# Human platelet proteome after the BTK degrader DD-03-171 versus vehicle

Human platelet-rich plasma was incubated for 20 hours at 30 °C with 3 µM DD-03-171 or with DMSO, and the washed platelets were analysed. DD-03-171 is a PROTAC that joins a BTK-binding ligand to a cereblon ligand, so BTK is ubiquitinated and destroyed by the proteasome. BTK signals downstream of the collagen receptor GPVI in platelets.

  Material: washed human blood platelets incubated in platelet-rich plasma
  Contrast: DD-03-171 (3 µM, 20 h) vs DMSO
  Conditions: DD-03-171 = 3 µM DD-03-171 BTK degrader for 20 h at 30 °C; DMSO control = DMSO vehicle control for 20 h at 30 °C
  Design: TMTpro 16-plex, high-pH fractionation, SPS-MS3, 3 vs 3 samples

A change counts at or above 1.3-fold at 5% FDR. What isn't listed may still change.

Of 4113 proteins tested, none was higher and 1 lower in “DD-03-171” than in “DMSO control”.

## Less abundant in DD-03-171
  BTK – Tyrosine-protein kinase BTK | 13x

Bruton's tyrosine kinase falls about 13-fold, which fits efficient degradation of the intended target in this setting. Platelets lack a nucleus and cannot readily resynthesize BTK, so the loss persists over the incubation.